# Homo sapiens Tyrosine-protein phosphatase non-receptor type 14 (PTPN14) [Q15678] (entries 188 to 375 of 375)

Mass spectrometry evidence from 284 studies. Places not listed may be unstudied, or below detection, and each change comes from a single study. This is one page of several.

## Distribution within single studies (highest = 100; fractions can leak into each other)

- MDA-MB-231 cells 100, BT-549 cells 70, HCC1599 cells 62, HCC2157 cells 56, down to HCC1937 cells 40
- Kupffer cells 100, liver sinusoidal endothelial cells 58, hepatic stellate cells 56
- SUP-B15 cells cell surface 100, TOM-1 cells cell surface 23
- TMD5 cells 100, SUP-B15 cells 93, NALM-16 cells 61, KOPN-8 cells 21, down to MN-60 cells 3
- RPE1 cells 100, U2OS cells 47, HEK293T cells 21, HCT116 cells 17
- HLF cells 100, PH5CH hepatocytes 65, SNU-387 cells 47, HLE cells 40, down to HepG2 cells 2
- LPS141 cells 100, NCI-H1975 cells 99, BLM cells 90, NCI-H2030 cells 90, down to A431 cells 51
- PANC-1 cells 100, SW1990 cells 40, Panc 10.05 cells 37, HPAC cells 13, down to MIA PaCa-2 cells 6
- HLF cells 100, PH5CH cells 65, PH5CH-LTm cells 57, PH5CM-LTb1 cells 56, down to HepG2 cells 2
- fractions of MDA-MB-231 cells: blebbisomes 100, motile vesicles 80, small extracellular vesicles 77, large extracellular vesicles 40

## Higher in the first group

- human acute myeloid leukaemia cells | TGS1 knockdown vs control shRNA | 1.7× (n=3)
- human EW-3 Ewing sarcoma cells with doxycycline-inducible EWSR1-ERG shRNA | doxycycline-induced EWSR1-ERG knockdown vs untreated | 1.5× (n=3)
- human HCC827 lung adenocarcinoma cells | gefitinib-resistant HCC827/GR vs parental HCC827 | 2× (n=3)
- human HEK293T cells | chronic heat stress 39 °C for 1 day vs 37 °C, wild type | 1.8× (n=3)
- human HEK293T cells | chronic heat stress 39 °C for 4 days vs 37 °C, wild type | 1.6× (n=3)
- hepatic progenitor cells (day 9 of differentiation) derived from human embryonic stem cells | HNF4A DNA-binding domain deletion vs wild type, at day 9 | 4.2× (n=4)
- proliferative early-passage human IMR90 lung fibroblasts | DMAG-17 (3 days) vs untreated | 1.6× (n=3)
- human induced pluripotent stem cells differentiated into keratinocytes in culture | passage 0 vs day 17 of differentiation | 1.5× (n=5)
- human Ff-I01 iPSCs differentiated into hepatocyte-like cells in 2D culture | day 4 of differentiation vs day 0 iPSCs | 1.6× (n=2)
- human Ff-I01 iPSCs differentiated into hepatocyte-like cells in 2D culture | day 7 of differentiation vs day 0 iPSCs | 1.5× (n=3)
- human Ff-I01 iPSCs differentiated into hepatocyte-like cells in 2D culture | day 9 of differentiation vs day 0 iPSCs | 2× (n=3)
- human Ff-I01 iPSCs differentiated into hepatocyte-like cells in 2D culture | day 11 of differentiation vs day 0 iPSCs | 1.6× (n=3)
- human K029A melanoma cells | pitavastatin plus GGPP vs pitavastatin alone, in BRAF-inhibitor resistant cells | 1.3× (n=3)
- human KGN granulosa tumor cells | 50 µM forskolin (24 h) vs ethanol solvent control | 1.6× (n=3)
- human MCF10A cells | TGF-β1 (10 days) vs untreated | 1.3× (n=2)
- human MDA-MB-231 breast cancer cells vs human MCF-10A breast epithelial cells | MDA-MB-231 triple-negative breast cancer cells vs non-tumorigenic MCF-10A cells | 2× (n=9)
- human PC3 prostate cancer cells vs human RWPE-1 benign prostate epithelial cells | PC3 prostate cancer cells vs benign RWPE-1 cells, both in MEM | 2.5× (n=3)
- human RPE1 cells arrested in G1 with palbociclib | enlarged cells vs contact-inhibited cells, both in palbociclib for 6 days | 1.5× (n=3)
- human TC-32 Ewing sarcoma cells with doxycycline-inducible EWSR1-FLI1 shRNA | doxycycline-induced EWSR1-FLI1 knockdown vs untreated | 1.6× (n=3)
- human umbilical vein endothelial cells (HUVEC) cultured under flow or static conditions | laminar vs oscillatory shear stress | 1.5× (n=4)

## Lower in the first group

- BRAF-inhibitor-resistant human A375R melanoma cells selected with PLX4032 | CR-1-31-B (10 nM, 36 h) vs DMSO | 1.5× (n=4)
- human bone marrow-derived mesenchymal stromal cells expanded in culture | adipogenic differentiation (14 days) vs undifferentiated | quantified only in MSC (n=5)
- primary normal human bronchial epithelial cells (NHBE) grown in culture | DZNep vs vehicle, mock-infected | 1.9× (n=6)
- human BT-549 breast cancer cells vs human MCF-10A breast epithelial cells | BT-549 triple-negative breast cancer cells vs non-tumorigenic MCF-10A cells | 2.7× (n=9)
- 10-week cortical organoids differentiated from human induced pluripotent stem cells vs human induced pluripotent stem cells (UCLiOO017-A-1 line) | cortical organoids (IDMA medium) vs undifferentiated iPSCs | quantified only in iPSC (n=3)
- cultured human cells (FamC set) | Torin plus CK2 inhibitor vs Torin alone | 1.3× (n=4)
- cultured human cells (FamB set) | Torin plus CK2 inhibitor vs Torin alone | 1.4× (n=4)
- adipocytes differentiated in culture from stromal vascular fraction cells of human subcutaneous adipose tissue | rosiglitazone vs solvent control | quantified only in solvent (n=7)
- patient-derived GNS166 glioma stem cells cultured as adherent neural stem cell cultures | 5 µM FRB44 vs untreated | 1.6× (n=4)
- patient-derived GNS166 glioma stem cells cultured as adherent neural stem cell cultures | 5 µM FRB56 vs untreated | 2.2× (n=4)
- human HCT116 cells with auxin-inducible degron-tagged UPF1 | auxin-induced UPF1 depletion (18 h) vs DMSO | 1.7× (n=5)
- human HEK293 wild-type cells | hypoxia (1% O2, 1 week) vs normoxia (21% O2) | 2.1× (n=3)
- human HEK293T cells | HBO1 overexpression vs empty vector | quantified only in vector control (n=3)
- hepatic progenitor cells (day 9 of differentiation) derived from human embryonic stem cells | HNF4A SUMO consensus motif mutant (K365R, D367A) vs wild type, at day 9 | quantified only in Day 9 WT (n=4)
- induced hepatocytes differentiated from human iPSCs in culture vs human induced pluripotent stem cells | induced hepatocytes vs iPSCs, both control | 2.3× (n=5)
- H9 human embryonic stem cells differentiating into induced neurons by NGN2 induction | day 2 vs day 0 of neuronal differentiation | 1.6× (n=2)
- H9 human embryonic stem cells differentiating into induced neurons by NGN2 induction | day 4 vs day 0 of neuronal differentiation | 2.9× (n=2)
- H9 human embryonic stem cells differentiating into induced neurons by NGN2 induction | day 6 vs day 0 of neuronal differentiation | 4.4× (n=2)
- H9 human embryonic stem cells differentiating into induced neurons by NGN2 induction | day 8 vs day 0 of neuronal differentiation | 5.3× (n=2); this study has 2 more such comparisons
- human iPSC-derived cells carrying doxycycline-inducible NGN2, cultured feeder-free | day 7 of neuronal induction vs undifferentiated iPSCs | quantified only in iPSC (n=3)
- human iPSC-derived cells carrying doxycycline-inducible NGN2, cultured feeder-free | day 14 of neuronal induction vs undifferentiated iPSCs | quantified only in iPSC (n=3)
- human iPSC-derived cardiomyocytes | day 60 vs day 5 of maturation, wild type | quantified only in WT day 5 (n=3)
- human iPSC-derived cardiomyocytes | day 60 vs day 5 of maturation, cTnC D65A mutant | quantified only in D65A day 5 (n=3)
- human KOLF2.1J iPSCs differentiated into neurons in culture | day 3 of neuronal differentiation vs undifferentiated iPSCs | 4.4× (n=5)
- human NGN3-inducible iPSC-derived neurons (NGN3m line) differentiated in culture | day 1 vs day 0 of doxycycline-induced NGN3 differentiation | 1.9× (n=3)
- human NGN3-inducible iPSC-derived neurons (NGN3m line) differentiated in culture | day 3 vs day 0 of doxycycline-induced NGN3 differentiation | quantified only in Day 0 (n=3)
- human NGN3-inducible iPSC-derived neurons (NGN3m line) differentiated in culture | day 5 vs day 0 of doxycycline-induced NGN3 differentiation | quantified only in Day 0 (n=3)
- human JMSU1 bladder cancer cells | erdafitinib-resistant vs parental | 1.5× (n=3)
- human K029A melanoma cells | chronic BRAF-inhibitor resistant vs parental, both DMSO-treated | 1.5× (n=3)
- immortalized human KM155C25 skeletal muscle satellite cells | differentiation day 1 (24 h) vs proliferating myoblasts (day -1) | 1.3× (n=3)
- immortalized human KM155C25 skeletal muscle satellite cells | differentiation day 3 (72 h) vs proliferating myoblasts (day -1) | 1.4× (n=3)
- immortalized human KM155C25 skeletal muscle satellite cells | differentiation day 4 (96 h) vs proliferating myoblasts (day -1) | 1.5× (n=3)
- human MDA-MB-231 breast cancer cells | Melbourne Medium vs conventional DMEM, both in 2D culture | 1.9× (n=4)
- human MDA-MB-231 triple-negative breast cancer cells | TR-57 (150 nM, 48 h) vs DMSO vehicle | 1.6× (n=11)
- primary human myotubes differentiated in culture from skeletal muscle myoblasts in serum-free medium | IGF1 supplementation vs none, day 8 of differentiation | 1.5× (n=4)
- primary human myotubes differentiated in culture from skeletal muscle myoblasts in serum-free medium | day 10 vs day 1 of differentiation, without IGF1 | 1.6× (n=4)
- primary human myotubes differentiated in culture from skeletal muscle myoblasts in serum-free medium | day 10 vs day 1 of differentiation, with IGF1 | 2.6× (n=4)
- human OMM2.5 uveal melanoma cells expressing Cas9 with a doxycycline-inducible CDS2 sgRNA | doxycycline-induced CDS2 knockout vs DMSO vehicle | 1.3× (n=3)
- human PaTu-8902 pancreatic cancer cells | 500 nM brequinar (7 days) vs DMSO | 1.6× (n=3)
- human PaTu-8902 pancreatic cancer cells | 5 uM brequinar (7 days) vs DMSO | 1.7× (n=3)
- human PaTu-8988T pancreatic cancer cells | 5 uM brequinar (24 h) vs DMSO | 1.6× (n=3)
- human ReNcell neural stem cells differentiated into neurons | day 3 vs day 0 of neuronal induction, 2D culture | 1.9× (n=2)
- human ReNcell neural stem cells differentiated into neurons | day 8 vs day 0 of neuronal induction, 2D culture | 2.7× (n=2)
- human ReNcell neural stem cells differentiated into neurons | day 18 vs day 0 of neuronal induction, 2D culture | 2.1× (n=2)
- human SEM B-cell acute lymphoblastic leukemia cells carrying an auxin-inducible degron on CTCF | CTCF degradation by IAA (24 h) vs untreated | 1.9× (n=3)
- human SEM B-cell acute lymphoblastic leukemia cells carrying an auxin-inducible degron on CTCF | CTCF degradation by IAA (48 h) vs untreated | 2× (n=3)
- in vitro differentiated human SGBS adipocytes | 10 µM TCBPS vs DMSO (4 days) | 1.5× (n=4)
- human SH-SY5Y neuroblastoma cells | differentiation for 10 days vs undifferentiated, wild type | 2.8× (n=3)
- human U251 glioblastoma cells under continuous temozolomide treatment | temozolomide for 6 days vs untreated | 1.6× (n=5)

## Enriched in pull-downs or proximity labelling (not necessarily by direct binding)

- anti-FLAG pull-downs from human 293GP cells | FLAG-RSK3 pull-down vs empty FLAG vector pull-down | quantified only in FLAG-RSK3 (n=3)
- PhastID proximity-labeling streptavidin pull-downs from human A549 cells | wild-type KRAS PhastID pull-down vs no-bait control | quantified only in KRAS WT bait (n=3)
- PhastID proximity-labeling streptavidin pull-downs from human A549 cells | KRAS G12D PhastID pull-down vs no-bait control | quantified only in KRAS G12D bait (n=3)
- streptavidin pull-downs of biotinylated proteins from CD9-knockout human A549 lung epithelial cells | CD9-TurboID vs cytosolic TurboID, 30 min biotin | quantified only in CD9 uninfected 30 min (n=3)
- streptavidin pull-downs of biotinylated proteins from CD9-knockout human A549 lung epithelial cells | CD9-TurboID vs cytosolic TurboID, 60 min biotin | quantified only in CD9 uninfected 60 min (n=3)
- streptavidin pull-downs of biotinylated proteins from CD9-knockout human A549 lung epithelial cells | CD9-TurboID vs cytosolic TurboID, 240 min biotin | quantified only in CD9 uninfected 240 min (n=3)
- streptavidin pull-downs from primary human cardiac fibroblasts expressing BioID2 constructs | MYC-BioID2-WWTR1 (TAZ) pull-down vs empty MYC-BioID2 pull-down | quantified only in TAZ bait (n=2)
- antibody pull-downs from live cultured human cells | 2E7 antibody pull-down vs control IgG pull-down, both with in situ crosslinking | quantified only in 2E7 crosslinked (n=2)
- anti-HA pull-downs from human cultured cells arrested in mitosis with nocodazole and treated with BI-2536 | PLK1-3HA pull-down vs control pull-down | 9.9× (n=6)
- streptavidin pull-downs of BioID-labelled proteins from human Flp-In T-REx 293 cells | RPAP3 BioID vs EGFP BioID, with FBS | quantified only in RPAP3 FBS (n=3)
- streptavidin pull-downs of biotinylated proteins from human T-REx Flp-In HEK293 cells expressing Flag-miniTurbo | miniTurbo-NEDD4-1 proximity labeling vs miniTurbo alone | 9.3× (n=2)
- BirA*-FLAG bait BioID streptavidin pull-downs from human Flp-In T-REx 293 cells | Kir2.1 wild-type BioID vs transmembrane control BioID | 3.9× (n=3)
- Strep-Tactin pull-downs of SH-tagged bait proteins from tetracycline-induced human T-REx HEK293 Flp-In cells | YAP1 pull-down vs GFP alone pull-down | quantified only in YAP1 untreated (n=3)
- streptavidin pull-downs from human Flp-In T-REx HEK293 cells expressing BirA* fusion proteins, treated with tetracycline and biotin | EPHB6-BirA*-FLAG pull-down vs YFP-BirA*-FLAG control | 13× (n=3)
- streptavidin pull-downs of miniTurbo proximity labelling in human Flp-In T-REx 293 cells | LYN-miniTurbo pull-down vs GFP-miniTurbo, both DMSO | 8.1× (n=3)
- anti-GFP pull-downs from human HEK293 cells | GFP-NRBP1 pull-down vs wild-type cells (no GFP), both treated with 0.5 M sorbitol for 30 min | 2× (n=5, technical repeats)
- endogenous immunopurifications from human HEK293A cells | YAP1 antibody IP in parental cells vs YAP1 antibody IP in YAP1 knockout cells | 11× (n=3)
- streptavidin pull-downs from human HEK293T cells | miniTurbo-CSNK1G1 (30 min biotin) vs miniTurbo-V5 alone (60 min biotin) | quantified only in CK1γ1 bait (n=3)
- streptavidin pull-downs from human HEK293T cells | miniTurbo-CSNK1G3 (30 min biotin) vs miniTurbo-V5 alone (60 min biotin) | quantified only in CK1γ3 bait (n=3)
- streptavidin pull-downs from human HEK293 T-REx cells expressing BirA*-FLAG fusions, induced with tetracycline and treated with biotin | EPHA2-BirA*-FLAG BioID vs YFP-BirA*-FLAG control | 11× (n=3)
- streptavidin pull-downs of biotinylated proteins from human HEK293 T-REx cells expressing miniTurboID-V5 | PRICKLE2 miniTurboID vs miniTurboID alone | 3.9× (n=5)
- streptavidin pull-downs of biotinylated proteins from human HEK293 T-REx cells expressing miniTurboID-V5 | PRICKLE3 miniTurboID vs miniTurboID alone | 3.6× (n=5)
- GFP-Trap pull-downs from human hTERT-RPE1 cells stably expressing GFP-WDFY2 vs GFP-Trap pull-downs from human hTERT-RPE1 cells stably expressing GFP | GFP-WDFY2 pull-down vs GFP alone | quantified only in GFP-WDFY2 (n=3)
- anti-FLAG pull-downs from human umbilical vein endothelial cells (HUVECs) transduced with adenovirus | FLAG-YAP S127A pull-down vs GFP control pull-down | 1700× (n=3)
- anti-GFP pull-downs from human MDA-MB-231 breast cancer cells stably expressing GFP or GFP-PRICKLE1 | GFP-PRICKLE1 pull-down vs GFP alone | quantified only in GFP-PRICKLE1 (n=2)
- streptavidin pull-downs of biotinylated proteins from human RPE1 cells stably expressing mCherry-p62 | miniTurbo-mCherry-p62 proximity labelling vs mCherry-p62 without miniTurbo | 2.1× (n=4)

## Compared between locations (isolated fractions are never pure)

- Homo sapiens A549 cells | late vs early endosomes, infected without amphotericin B | 1.7× lower (n=3)
- Homo sapiens | foreskin fibroblasts vs H9 embryonic stem cells | 1.6× higher (n=3)
- Homo sapiens | foreskin fibroblasts vs HS980 embryonic stem cells | 1.3× higher (n=3)
- Homo sapiens | hepatic stellate cells vs hepatocytes | quantified only in Stellate cells (n=3)
- Homo sapiens | HepG2 cells vs PH5CH hepatocytes | 29× lower (n=3)
- Homo sapiens | HT-29 cells vs iPSCs | 2.3× lower (n=3)
- Homo sapiens | HUVECs vs iPSCs | 2.2× higher (n=3)
- Homo sapiens | KURAMOCHI vs OVSAHO cells | 2.9× higher (n=6)
- Homo sapiens | KURAMOCHI vs NIHOVCAR3 cells | 1.8× higher (n=6)
- Homo sapiens | KURAMOCHI vs CAOV3 cells | quantified only in KURAMOCHI (n=6)
- Homo sapiens | RKO cells vs iPSCs | 2.2× lower (n=3)

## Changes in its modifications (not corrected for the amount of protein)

- S314 phosphorylation (Q15678): human retinal pigment epithelial cells | USP7 inhibitor (2 h) vs untreated | 1.4× lower (n=3)
- S314 phosphorylation (Q15678): human retinal pigment epithelial cells | USP7 inhibitor (4 h) vs untreated | 1.5× lower (n=2)
- S314 phosphorylation (Q15678): differentiated human SGBS adipocytes at day 12 vs human SGBS preadipocytes | differentiated adipocytes (solvent) vs preadipocytes | 22× lower (n=4)
- S314 phosphorylation (Q15678): human U251 glioblastoma cells | 10 µM L41 (72 h) vs untreated | 1.9× lower (n=4)
- S432 phosphorylation (Q15678): human 5637 bladder cancer cells | hypoxia and glucose deprivation vs normoxia and glucose-replete | 3.3× higher (n=3)
- S432 phosphorylation (Q15678): human cardiac myocytes (HCM) in culture | 10% serum (10 min) vs untreated | 2.3× higher (n=4)
- S432 phosphorylation (Q15678): human MIA PaCa-2 cells | 10% serum (10 min) vs untreated | 1.5× higher (n=4)
- S432 phosphorylation (Q15678): differentiated human SGBS adipocytes at day 12 | 2 µM rosiglitazone vs solvent control | 3.1× lower (n=4)
- S461 phosphorylation (Q15678): human foreskin fibroblast HFF-1 cells | monkeypox virus infection (12 h) vs mock | 2× lower (n=5)
- S461 phosphorylation (Q15678): human foreskin fibroblast HFF-1 cells | monkeypox virus infection (24 h) vs mock | 2× lower (n=5)
- S463 phosphorylation (Q15678): human foreskin fibroblast HFF-1 cells | monkeypox virus infection (12 h) vs mock | 2.7× lower (n=5)
- S465 phosphorylation (Q15678): human foreskin fibroblast HFF-1 cells | monkeypox virus infection (12 h) vs mock | 2.9× lower (n=5)
- S465 phosphorylation (Q15678): human HMEC-1 microvascular endothelial cells | calcium ionophore-derived EVs (30 min) vs PBS | 2.2× lower (n=3)
- S465 phosphorylation (Q15678): differentiated human SGBS adipocytes at day 12 vs human SGBS preadipocytes | differentiated adipocytes (solvent) vs preadipocytes | quantified only in preadipocytes (n=4)
- S486 phosphorylation (Q15678): human HMEC-1 microvascular endothelial cells | calcium ionophore-derived EVs (30 min) vs PBS | 1.5× lower (n=3)
- S486 phosphorylation (Q15678): human RPE-1 retinal pigment epithelial cells | DYRK1A(WT)-SFB overexpression vs parental | 1.4× higher (n=4)
- S486 phosphorylation (Q15678): human SW-480 colorectal adenocarcinoma cells | LB-100 (4 µM, 12 h) vs untreated | 1.7× lower (n=4)
- S512 phosphorylation (Q15678): human OVCAR5 ovarian cancer cells | cisplatin for 24 h vs untreated, V5-CT45 cells | 2.6× lower (n=4)
- S512 phosphorylation (Q15678): human pancreatic ductal adenocarcinoma cells | copanlisib plus subasumstat (24 h) vs vehicle control (24 h) | 1.7× lower (n=3)
- S512 phosphorylation (Q15678): human pluripotent stem cells differentiating into cerebral organoids | 8 days vs 0 min of differentiation | 1.6× lower (n=4)
- S578 phosphorylation (Q15678): human foreskin fibroblast HFF-1 cells | monkeypox virus infection (12 h) vs mock | 2× lower (n=5)
- S593 phosphorylation (Q15678): human foreskin fibroblast HFF-1 cells | monkeypox virus infection (24 h) vs mock | 1.7× lower (n=5)
- S593 phosphorylation (Q15678): human HMEC-1 microvascular endothelial cells | calcium ionophore-derived EVs (30 min) vs PBS | 1.9× higher (n=3)
- S593 phosphorylation (Q15678): human MDA-MB-231 breast cancer cells | 500 nM HSND80 (4 h) vs DMSO | 3.2× lower (n=4)
- S593 phosphorylation (Q15678): human OVCAR5 ovarian cancer cells | cisplatin for 24 h vs untreated, V5 control cells | 1.6× higher (n=4)
- S593 phosphorylation (Q15678): human OVCAR5 ovarian cancer cells | cisplatin for 24 h vs untreated, V5-CT45 cells | 1.6× higher (n=4)
- S593 phosphorylation (Q15678): differentiated human SGBS adipocytes at day 12 | 2 µM rosiglitazone vs solvent control | quantified only in solvent (n=4)
- S593 phosphorylation (Q15678): differentiated human SGBS adipocytes at day 12 vs human SGBS preadipocytes | differentiated adipocytes (solvent) vs preadipocytes | 32× lower (n=4)
- S593 phosphorylation (Q15678): human SW837 colorectal cancer cells | MRTX1257 (72 h) vs DMSO | 1.6× lower (n=4)
- S594 phosphorylation (Q15678): human 5637 bladder cancer cells | hypoxia and glucose deprivation vs normoxia and glucose-replete | 1.8× lower (n=3)
- S594 phosphorylation (Q15678): human 59M ovarian cancer cells | CT45 siRNA vs control siRNA, untreated | 1.6× higher (n=4)
- S594 phosphorylation (Q15678): human 59M ovarian cancer cells | CT45 siRNA vs control siRNA, carboplatin | 1.7× higher (n=4)
- S594 phosphorylation (Q15678): human foreskin fibroblast HFF-1 cells | monkeypox virus infection (24 h) vs mock | 1.6× lower (n=5)
- S594 phosphorylation (Q15678): human MDA-MB-231 breast cancer cells | 500 nM HSND80 (4 h) vs DMSO | 3.8× lower (n=4)
- S594 phosphorylation (Q15678): human retinal pigment epithelial cells | USP7 inhibitor (4 h) vs untreated | 1.3× lower (n=2)
- S594 phosphorylation (Q15678): human retinal pigment epithelial cells | okadaic acid vs untreated | 1.4× lower (n=3)
- S594 phosphorylation (Q15678): differentiated human SGBS adipocytes at day 12 vs human SGBS preadipocytes | differentiated adipocytes (solvent) vs preadipocytes | 12× lower (n=4)
- S594 phosphorylation (Q15678): human SW-480 colorectal adenocarcinoma cells | LB-100 (4 µM, 12 h) vs untreated | 1.7× lower (n=4)
- S605 phosphorylation (Q15678): human retinal pigment epithelial cells | USP7 inhibitor (2 h) vs untreated | 2× higher (n=3)
- S605 phosphorylation (Q15678): human retinal pigment epithelial cells | USP7 inhibitor (4 h) vs untreated | 2.6× higher (n=2)
- S605 phosphorylation (Q15678): human retinal pigment epithelial cells | okadaic acid vs untreated | 2.9× higher (n=3)
- S620 phosphorylation (Q15678): human cardiac myocytes (HCM) in culture | 10% serum (10 min) vs untreated | 1.5× higher (n=4)
- S620 phosphorylation (Q15678): human MIA PaCa-2 pancreatic cancer cells | MRTX1257 (24 h) vs DMSO | 1.6× higher (n=4)
- S620 phosphorylation (Q15678): differentiated human SGBS adipocytes at day 12 | 2 µM rosiglitazone vs solvent control | quantified only in solvent (n=4)
- S620 phosphorylation (Q15678): human pluripotent stem cells differentiating into cerebral organoids | 4 days vs 0 min of differentiation | 1.3× lower (n=4)
- S620 phosphorylation (Q15678): human pluripotent stem cells differentiating into cerebral organoids | 8 days vs 0 min of differentiation | 1.6× lower (n=4)
- S620 phosphorylation (Q15678): human U251 glioblastoma cells | 10 µM ALGERNON (72 h) vs untreated | 1.5× higher (n=4)
- S642 phosphorylation (Q15678): human cardiac myocytes (HCM) in culture | 10% serum (10 min) vs untreated | 1.8× higher (n=4)
- S642 phosphorylation (Q15678): human HepG2 cells | 10% serum (10 min) vs untreated | 1.5× higher (n=4)
- S642 phosphorylation (Q15678): human HMEC-1 microvascular endothelial cells | calcium ionophore-derived EVs (30 min) vs PBS | 1.6× lower (n=3)
- S642 phosphorylation (Q15678): human MIA PaCa-2 cells | 10% serum (10 min) vs untreated | 1.5× higher (n=4)
- S642 phosphorylation (Q15678): human RPE1 epithelial cells | DYRK1B-SFB overexpression (doxycycline, 36 h) vs DYRK1B control line | 2× lower (n=2)
- S642 phosphorylation (Q15678): differentiated human SGBS adipocytes at day 12 | 2 µM rosiglitazone vs solvent control | 3.3× lower (n=4)
- S642 phosphorylation (Q15678): human SW-480 colorectal adenocarcinoma cells | LB-100 (4 µM, 12 h) vs untreated | 2.6× higher (n=4)
- S760 phosphorylation (Q15678): human 59M ovarian cancer cells | CT45 siRNA vs control siRNA, carboplatin | 1.6× lower (n=4)
- S831 phosphorylation (Q15678): human cardiac myocytes (HCM) in culture | 10% serum (10 min) vs untreated | 2.4× higher (n=4)
- S831 phosphorylation (Q15678): differentiated human SGBS adipocytes at day 12 | 2 µM rosiglitazone vs solvent control | 3.9× lower (n=4)
- S835 phosphorylation (Q15678): human retinal pigment epithelial cells | USP7 inhibitor (4 h) vs untreated | 1.8× higher (n=2)
- S835 phosphorylation (Q15678): human retinal pigment epithelial cells | okadaic acid vs untreated | 2.6× higher (n=3)
- S839 phosphorylation (Q15678): human HaCaT cells | 10% serum (10 min) vs untreated | 4.4× higher (n=4)
- S839 phosphorylation (Q15678): human retinal pigment epithelial cells | okadaic acid vs untreated | 1.4× higher (n=3)
- S874 phosphorylation (Q15678): human cardiac myocytes (HCM) in culture | 10% serum (10 min) vs untreated | 2.3× higher (n=4)
- S874 phosphorylation (Q15678): human HCT116 cells | Salmonella infection (30 min) vs uninfected | 1.8× higher (n=3)
- S879 phosphorylation (Q15678): human PANC-1 pancreatic carcinoma cells | vvDD-IL2 vaccinia virus infection vs mock | 1.3× higher (n=4)
- T323 phosphorylation (Q15678): human retinal pigment epithelial cells | USP7 inhibitor (2 h) vs untreated | 1.7× higher (n=3)
- T323 phosphorylation (Q15678): human retinal pigment epithelial cells | USP7 inhibitor (4 h) vs untreated | 1.7× higher (n=2)
- T323 phosphorylation (Q15678): human retinal pigment epithelial cells | okadaic acid vs untreated | 1.5× higher (n=3)
- T459 phosphorylation (Q15678): human retinal pigment epithelial cells | okadaic acid vs untreated | 1.5× higher (n=3)
- T579 phosphorylation (Q15678): human DLD-1 cells | 10% serum (10 min) vs untreated | 4.9× lower (n=4)
- T579 phosphorylation (Q15678): human foreskin fibroblast HFF-1 cells | monkeypox virus infection (12 h) vs mock | 2× lower (n=5)
- T579 phosphorylation (Q15678): human RPE-1 retinal pigment epithelial cells | DYRK1A(WT)-SFB overexpression vs parental | 1.5× lower (n=4)
- Y425 phosphorylation (Q15678): human cardiac myocytes (HCM) in culture | 10% serum (10 min) vs untreated | 3.9× higher (n=4)